Title: Metabolites in vehicle-treated human BT-474 breast cancer cells (HILIC, positive mode)

Human BT-474 breast cancer cells were grown in RPMI-1640 with dialysed serum, given only the DMSO vehicle for 24 h, and extracted with cold 80% methanol. A targeted panel of amino acids, carnitines, vitamins and cofactors was measured by HILIC mass spectrometry in positive ion mode.

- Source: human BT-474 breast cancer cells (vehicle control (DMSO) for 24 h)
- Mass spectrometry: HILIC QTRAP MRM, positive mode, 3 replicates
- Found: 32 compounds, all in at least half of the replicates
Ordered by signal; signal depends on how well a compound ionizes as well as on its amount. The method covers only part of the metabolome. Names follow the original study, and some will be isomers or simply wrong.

CAR 2:0; Alanine; Methionine; Isoleucine; Glutamine; Tyrosine; Leucine; NAD+; Tryptophan; Serine; Proline; Histidine; Valine; Asparagine.
Ornithine; Glycine; Pantothenic acid; Pyridoxine; Lysine; Threonine; Nicotinamide; Biotin; Urea; Acetyl-CoA; NADH; Cysteine; Folic acid; Citrulline.
Malonyl-CoA; Myristoyl-CoA; Methylcobalamin; Adenosylcobalamin.

Acetylcarnitine (CAR 2:0) and amino acids give the strongest signals. Several B vitamins, including pantothenate, pyridoxine, biotin and the cobalamins, are also detected and are likely taken up from the culture medium. Detector response differs between compounds, so the ranking is only a rough guide to amounts.